# FAM160B1, Protein FAM160B1 in Homo sapiens

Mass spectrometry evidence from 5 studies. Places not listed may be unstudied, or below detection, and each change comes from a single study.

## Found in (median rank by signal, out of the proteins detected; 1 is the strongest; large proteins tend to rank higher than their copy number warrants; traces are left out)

• HGEK-16 gingival keratinocytes (Homo sapiens with Aggregatibacter aphrophilus) | #1400 of 3300 (1 study)
• HGEK-16 gingival keratinocytes | #1300 of 3100 (1 study)
• HGEK-16 gingival keratinocytes (Homo sapiens with Aggregatibacter aphrophilus with Aggregatibacter actinomycetemcomitans) | #1400 of 3300 (1 study)
• NALM-6 cells | #3100 of 8100 (1 study)
• HGEK-16 gingival keratinocytes (Homo sapiens with Aggregatibacter actinomycetemcomitans) | #2100 of 3300 (1 study)
• brain microvascular endothelial cells | #2600 of 4900 (3 studies, 2600 to 2800)
• K562 cells | #4000 of 8100 (1 study)